Mus musculus P2ry14, P2Y purinoceptor 14

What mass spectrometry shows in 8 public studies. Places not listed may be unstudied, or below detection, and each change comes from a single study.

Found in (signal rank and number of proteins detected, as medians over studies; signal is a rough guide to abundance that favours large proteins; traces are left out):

  spinal cord macrophages [no. 4200 of 8400 (1 study)]
  cytotoxic T cells [no. 3800 of 6000 (1 study)]
  pancreas [no. 4700 of 7900 (1 study)]

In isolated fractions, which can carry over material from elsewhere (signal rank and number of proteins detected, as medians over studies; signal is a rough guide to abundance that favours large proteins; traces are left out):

  T-cell blasts, T-cell immunological synaptosomes [no. 920 of 3300 (1 study)]
  brain microvessels, microvascular fragments [no. 2700 of 9100 (1 study)]

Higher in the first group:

  Dot1l knockout vs wild type [mouse CD8 T cells activated and expanded in culture for 8 days]: 2.1x (n=4)
  SGC-0946 vs DMSO [mouse CD8 T cells activated and expanded in culture for 8 days]: 1.8x (n=4)

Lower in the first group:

  Slc6a6 (TauT) knockout vs wild type [Lin-negative leukemia stem cells sorted from spleens of leukemic mice]: 6x (n=5)
  cerulein-induced acute pancreatitis vs sham [pancreas of mice]: 1.7x (n=6)

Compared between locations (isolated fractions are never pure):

  exosomes vs parental cell lysate [Mus musculus T-cell blasts]: quantified only in CD4 exosomes (n=3)

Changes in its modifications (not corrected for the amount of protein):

  S334 phosphorylation (Q9ESG6): JAK2 V617F vs wild-type JAK2, both untreated [mouse Ba/F3 pro-B cells expressing JAK2]: 3.6x lower (n=4)
  T335 phosphorylation (Q9ESG6): Ybx1 shRNA knockdown vs non-targeting shRNA [mouse Ba/F3 pro-B cells expressing JAK2 V617F]: quantified only in shNT control (n=4)
  T337 phosphorylation (Q9ESG6): JAK2 V617F vs wild-type JAK2, both untreated [mouse Ba/F3 pro-B cells expressing JAK2]: 2.5x lower (n=4)
  T337 phosphorylation (Q9ESG6): Ybx1 shRNA knockdown vs non-targeting shRNA [mouse Ba/F3 pro-B cells expressing JAK2 V617F]: 2.1x lower (n=4)